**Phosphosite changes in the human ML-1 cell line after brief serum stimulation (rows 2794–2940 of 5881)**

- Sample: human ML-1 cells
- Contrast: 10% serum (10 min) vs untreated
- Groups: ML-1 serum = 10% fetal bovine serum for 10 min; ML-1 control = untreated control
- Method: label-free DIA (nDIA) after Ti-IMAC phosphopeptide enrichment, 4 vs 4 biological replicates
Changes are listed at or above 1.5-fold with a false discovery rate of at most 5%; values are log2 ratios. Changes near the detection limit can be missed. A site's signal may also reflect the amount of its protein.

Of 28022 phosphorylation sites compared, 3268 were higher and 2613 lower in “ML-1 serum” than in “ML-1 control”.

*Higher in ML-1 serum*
MYCBP2 S3377 (E3 ubiquitin-protein ligase MYCBP2) [O75592]: +1.9, q=0.04; JUP S170 (Junction plakoglobin) [P14923]: +1.9, q=0.0003; MARK4 T568 (MAP/microtubule affinity-regulating kinase 4) [Q96L34]: +1.9, q=0.02; SH2B1 S96 (SH2B adapter protein 1) [Q9NRF2]: +1.9, q=3e-05; MAP3K3 S337 (Mitogen-activated protein kinase kinase kinase 3) [Q99759]: +1.9, q=0.03; ARHGAP10 S645 (Rho GTPase-activating protein 10) [A1A4S6]: +1.9, q=7e-05; EML4 S94 (Echinoderm microtubule-associated protein-like 4) [Q9HC35]: +1.9, q=0.004; KIFC1 S26 (Kinesin-like protein KIFC1) [Q9BW19]: +1.9, q=0.01; TNK2 S785 (Activated CDC42 kinase 1) [Q07912]: +1.9, q=0.04; SHB S190 (SH2 domain-containing adapter protein B) [Q15464]: +1.9, q=0.004; ZC3H13 S1364 (Zinc finger CCCH domain-containing protein 13) [Q5T200]: +1.9, q=0.0005; TRRAP S2077 (Transformation/transcription domain-associated protein) [Q9Y4A5]: +1.9, q=2e-05; RANBP2 T1703 (E3 SUMO-protein ligase RanBP2) [P49792]: +1.8, q=0.001; RBM7 S136 (RNA-binding protein 7) [Q9Y580]: +1.8, q=3e-05; NHSL2 S266 (NHS-like protein 2) [Q5HYW2]: +1.8, q=0.0003; RANBP2 T1644 (E3 SUMO-protein ligase RanBP2) [P49792]: +1.8, q=0.001; MAP7D1 S232 (MAP7 domain-containing protein 1) [Q3KQU3]: +1.8, q=9e-05; SOX5 S439 (Transcription factor SOX-5) [P35711]: +1.8, q=0.0003; PRKD3 S216 (Serine/threonine-protein kinase D3) [O94806]: +1.8, q=2e-05; IRAK1 S131 (Interleukin-1 receptor-associated kinase 1) [P51617]: +1.8, q=0.0005.
RIN2 T780 (Ras and Rab interactor 2) [Q8WYP3]: +1.8, q=0.02; NIFK S247 (MKI67 FHA domain-interacting nucleolar phosphoprotein) [Q9BYG3]: +1.8, q=0.007; DCAF5 T500 (DDB1- and CUL4-associated factor 5) [Q96JK2]: +1.8, q=0.002; PHRF1 S793 (PHD and RING finger domain-containing protein 1) [Q9P1Y6]: +1.8, q=0.006; TP53BP1 S518 (TP53-binding protein 1) [Q12888]: +1.8, q=0.05; CBX8 S256 (Chromobox protein homolog 8) [Q9HC52]: +1.8, q=3e-05; PRRC2A S1004 (Protein PRRC2A) [P48634]: +1.8, q=0.007; ZMYM4 S242 (Zinc finger MYM-type protein 4) [Q5VZL5]: +1.8, q=0.004; GATA5 S52 (Transcription factor GATA-5) [Q9BWX5]: +1.8, q=0.009; ZNF318 S501 (Zinc finger protein 318) [Q5VUA4]: +1.8, q=0.03; STIM1 S567 (Stromal interaction molecule 1) [Q13586]: +1.8, q=0.01; ZNF16 S131 (Zinc finger protein 16) [P17020]: +1.8, q=0.008; SIPA1L2 Y1525 (Signal-induced proliferation-associated 1-like protein 2) [Q9P2F8]: +1.8, q=0.0007; SLMAP S148 (Sarcolemmal membrane-associated protein) [Q14BN4]: +1.8, q=0.0003; GOLGA8R S185 (Golgin subfamily A member 8R) [I6L899]: +1.8, q=0.0001; VAMP3 S44 (Vesicle-associated membrane protein 3) [Q15836]: +1.8, q=0.003; DDI2 S194 (Protein DDI1 homolog 2) [Q5TDH0]: +1.8, q=0.001; HEATR1 S16 (HEAT repeat-containing protein 1) [Q9H583]: +1.8, q=0.04; MAP1B S1852 (Microtubule-associated protein 1B) [P46821]: +1.8, q=3e-05; RFX7 S418 (DNA-binding protein RFX7) [Q2KHR2]: +1.8, q=0.0003.
AFF4 S310 (AF4/FMR2 family member 4) [Q9UHB7]: +1.8, q=0.05; EIF2B4 T137 (Translation initiation factor eIF2B subunit delta) [Q9UI10]: +1.8, q=0.0005; BCORL1 S1033 (BCL-6 corepressor-like protein 1) [Q5H9F3]: +1.8, q=0.0006; BNIP3L S166 (BCL2/adenovirus E1B 19 kDa protein-interacting protein 3-like) [O60238]: +1.8, q=0.03; AHNAK S1782 (Neuroblast differentiation-associated protein AHNAK) [Q09666]: +1.8, q=2e-05; ACIN1 S825 (Apoptotic chromatin condensation inducer in the nucleus) [Q9UKV3]: +1.8, q=0.0001; AHNAK S5386 (Neuroblast differentiation-associated protein AHNAK) [Q09666]: +1.8, q=4e-05; SHROOM2 S1039 (Protein Shroom2) [Q13796]: +1.8, q=7e-05; PTPN21 S658 (Tyrosine-protein phosphatase non-receptor type 21) [Q16825]: +1.8, q=0.0002; ETV3 T157 (ETS translocation variant 3) [P41162]: +1.8, q=0.0001; RBM7 S204 (RNA-binding protein 7) [Q9Y580]: +1.8, q=0.0006; SIPA1L2 S1472 (Signal-induced proliferation-associated 1-like protein 2) [Q9P2F8]: +1.8, q=0.008; SCRIB T1342 (Protein scribble homolog) [Q14160]: +1.8, q=0.0001; SEPTIN11 S412 (Septin-11) [Q9NVA2]: +1.8, q=0.03; ZCCHC14 S210 (Zinc finger CCHC domain-containing protein 14) [Q8WYQ9]: +1.8, q=0.02; RPAP1 S266 (RNA polymerase II-associated protein 1) [Q9BWH6]: +1.8, q=0.0001; RAPGEF6 T1507 (Rap guanine nucleotide exchange factor 6) [Q8TEU7]: +1.8, q=0.0004; MEF2C S228 (Myocyte-specific enhancer factor 2C) [Q06413]: +1.8, q=0.02; SEC23IP Y266 (SEC23-interacting protein) [Q9Y6Y8]: +1.8, q=0.008; CDC42EP3 S27 (Cdc42 effector protein 3) [Q9UKI2]: +1.8, q=0.0007.
NUP214 T1203 (Nuclear pore complex protein Nup214) [P35658]: +1.8, q=0.0005; ARID1B S508 (AT-rich interactive domain-containing protein 1B) [Q8NFD5]: +1.8, q=0.0002; PRRC2C T1523 (Protein PRRC2C) [Q9Y520]: +1.8, q=0.04; CTNND2 S461 (Catenin delta-2) [Q9UQB3]: +1.8, q=0.0001; CNNM3 S467 (Metal transporter CNNM3) [Q8NE01]: +1.8, q=0.005; NRK S852 (Nik-related protein kinase) [Q7Z2Y5]: +1.8, q=2e-05; TXLNG S105 (Gamma-taxilin) [Q9NUQ3]: +1.8, q=4e-05; ZBTB9 S13 (Zinc finger and BTB domain-containing protein 9) [Q96C00]: +1.8, q=0.003; MRTFB T370 (Myocardin-related transcription factor B) [Q9ULH7]: +1.8, q=0.02; CHEK1 S280 (Serine/threonine-protein kinase Chk1) [O14757]: +1.8, q=8e-05; MMACHC S268 (Cyanocobalamin reductase / alkylcobalamin dealkylase) [Q9Y4U1]: +1.8, q=0.009; G3BP1 S250 (Ras GTPase-activating protein-binding protein 1) [Q13283]: +1.8, q=0.0005; NSD1 S2369 (Histone-lysine N-methyltransferase, H3 lysine-36 specific) [Q96L73]: +1.8, q=0.005.

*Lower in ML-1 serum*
CLN6 S23 (Ceroid-lipofuscinosis neuronal protein 6) [Q9NWW5]: -1.5, q=0.0004; ADD3 T654 (Gamma-adducin) [Q9UEY8]: -1.5, q=0.0005; DOCK7 S30 (Dedicator of cytokinesis protein 7) [Q96N67]: -1.5, q=0.0007; G6PD T506 (Glucose-6-phosphate 1-dehydrogenase) [P11413]: -1.5, q=0.005; RIPOR1 T425 (Rho family-interacting cell polarization regulator 1) [Q6ZS17]: -1.5, q=0.05; EPB41L4A S310 and/or S314 (Band 4.1-like protein 4A) [Q9HCS5]: -1.5, q=0.01; SRRM1 S740 (Serine/arginine repetitive matrix protein 1) [Q8IYB3]: -1.5, q=0.03; RIF1 S2176 (Telomere-associated protein RIF1) [Q5UIP0]: -1.5, q=0.002; UBTF S23 (Nucleolar transcription factor 1) [P17480]: -1.5, q=0.009; KSR1 T270 (Kinase suppressor of Ras 1) [Q8IVT5]: -1.4, q=0.0002; RGL2 S13 (Ral guanine nucleotide dissociation stimulator-like 2) [O15211]: -1.4, q=0.002; NAV3 S1245 (Neuron navigator 3) [Q8IVL0]: -1.4, q=0.0003; IRS2 S805 (Insulin receptor substrate 2) [Q9Y4H2]: -1.4, q=0.004.
SECISBP2L S550 (Selenocysteine insertion sequence-binding protein 2-like) [Q93073]: -1.4, q=0.008; DOCK7 S182 (Dedicator of cytokinesis protein 7) [Q96N67]: -1.4, q=0.02; STARD13 S411 (StAR-related lipid transfer protein 13) [Q9Y3M8]: -1.4, q=0.002; SRGAP1 S881 (SLIT-ROBO Rho GTPase-activating protein 1) [Q7Z6B7]: -1.4, q=0.02; TULP4 S1374 (Tubby-related protein 4) [Q9NRJ4]: -1.4, q=0.002; HSPA8 Y431 (Heat shock cognate 71 kDa protein) [P11142]: -1.4, q=0.03; YIF1B T13 (Protein YIF1B) [Q5BJH7]: -1.4, q=7e-05; PKN2 S306 (Serine/threonine-protein kinase N2) [Q16513]: -1.4, q=0.02; MAP1B S1208 (Microtubule-associated protein 1B) [P46821]: -1.4, q=0.03; SASH1 S101 (SAM and SH3 domain-containing protein 1) [O94885]: -1.4, q=0.01; MICALL1 S486 (MICAL-like protein 1) [Q8N3F8]: -1.4, q=0.0002; PLEKHA4 S563 (Pleckstrin homology domain-containing family A member 4) [Q9H4M7]: -1.4, q=0.003; SYNM S1044 and/or S1049 (Synemin) [O15061]: -1.4, q=0.02.
NCOR1 S1533 (Nuclear receptor corepressor 1) [O75376]: -1.4, q=0.0009; STX6 S2 (Syntaxin-6) [O43752]: -1.4, q=0.005; PANX1 S182 (Pannexin-1) [Q96RD7]: -1.4, q=0.04; NCKAP5L S493 (Nck-associated protein 5-like) [Q9HCH0]: -1.4, q=0.0002; RABL6 S454 (Rab-like protein 6) [Q3YEC7]: -1.4, q=0.05; ITSN2 S884 (Intersectin-2) [Q9NZM3]: -1.4, q=0.0001; NAV2 S1264 (Neuron navigator 2) [Q8IVL1]: -1.4, q=0.002; MYCBP2 T2683 (E3 ubiquitin-protein ligase MYCBP2) [O75592]: -1.4, q=0.0007; MICALL2 S712 (MICAL-like protein 2) [Q8IY33]: -1.4, q=0.0003; CARD10 S549 (Caspase recruitment domain-containing protein 10) [Q9BWT7]: -1.4, q=0.0004; AP1M1 T223 (AP-1 complex subunit mu-1) [Q9BXS5]: -1.4, q=0.002; PKM Y370 (Pyruvate kinase PKM) [P14618]: -1.4, q=0.03; SLC30A1 S468 (Proton-coupled zinc antiporter SLC30A1) [Q9Y6M5]: -1.4, q=0.0002.
UBE2D3 S83 (Ubiquitin-conjugating enzyme E2 D3) [P61077]: -1.4, q=0.04; CAMSAP2 S936 (Calmodulin-regulated spectrin-associated protein 2) [Q08AD1]: -1.4, q=0.008; DIDO1 S862 (Death-inducer obliterator 1) [Q9BTC0]: -1.4, q=0.003; PRR14 T194 (Proline-rich protein 14) [Q9BWN1]: -1.4, q=0.004; MEF2D S251 (Myocyte-specific enhancer factor 2D) [Q14814]: -1.4, q=0.0002; SP4 S46 (Transcription factor Sp4) [Q02446]: -1.4, q=0.007; PAG1 S239 (Phosphoprotein associated with glycosphingolipid-enriched microdomains 1) [Q9NWQ8]: -1.4, q=0.0001; DCLRE1C S518 (Protein artemis) [Q96SD1]: -1.4, q=0.05; RASEF S377 (Ras and EF-hand domain-containing protein) [Q8IZ41]: -1.4, q=0.007; CD2AP S458 (CD2-associated protein) [Q9Y5K6]: -1.4, q=6e-05; SIPA1L2 S1286 (Signal-induced proliferation-associated 1-like protein 2) [Q9P2F8]: -1.4, q=0.008; DOCK4 S1750 (Dedicator of cytokinesis protein 4) [Q8N1I0]: -1.4, q=0.03; MAPKBP1 S1283 (Mitogen-activated protein kinase-binding protein 1) [O60336]: -1.4, q=0.0005.
SYNM S653 (Synemin) [O15061]: -1.4, q=0.02; PLEKHG2 S1334 (Pleckstrin homology domain-containing family G member 2) [Q9H7P9]: -1.4, q=0.007; PHF14 S290 (PHD finger protein 14) [O94880]: -1.4, q=0.04; MAP4K3 S280 (Mitogen-activated protein kinase kinase kinase kinase 3) [Q8IVH8]: -1.4, q=0.01; ZDHHC5 S529 (Palmitoyltransferase ZDHHC5) [Q9C0B5]: -1.4, q=0.0004; AFDN T1330 (Afadin) [P55196]: -1.4, q=0.002; CDK13 S664 (Cyclin-dependent kinase 13) [Q14004]: -1.4, q=0.03; DLG5 T946 (Disks large homolog 5) [Q8TDM6]: -1.4, q=0.03; MTSS2 S342 (Protein MTSS 2) [Q765P7]: -1.4, q=0.0002; BHLHE40 S383 (Class E basic helix-loop-helix protein 40) [O14503]: -1.4, q=0.05; TBKBP1 S504 (TANK-binding kinase 1-binding protein 1) [A7MCY6]: -1.4, q=0.002; TMEM94 S1354 (Transmembrane protein 94) [Q12767]: -1.4, q=0.001; STON2 S287 (Stonin-2) [Q8WXE9]: -1.4, q=0.006.
TSC22D4 T211 (TSC22 domain family protein 4) [Q9Y3Q8]: -1.4, q=0.0003; FBRS S351 (Probable fibrosin-1) [Q9HAH7]: -1.4, q=0.004; MARK3 S378 (MAP/microtubule affinity-regulating kinase 3) [P27448]: -1.4, q=0.0001; FAM53C S299 (Protein FAM53C) [Q9NYF3]: -1.4, q=0.002; SIPA1L1 S1565 (Signal-induced proliferation-associated 1-like protein 1) [O43166]: -1.4, q=5e-05; NEDD1 T401 (Protein NEDD1) [Q8NHV4]: -1.4, q=0.05; KAZN S352 (Kazrin) [Q674X7]: -1.4, q=0.0002; FLNB S91 (Filamin-B) [O75369]: -1.4, q=0.05; SPECC1 S112 (Cytospin-B) [Q5M775]: -1.4, q=0.0001.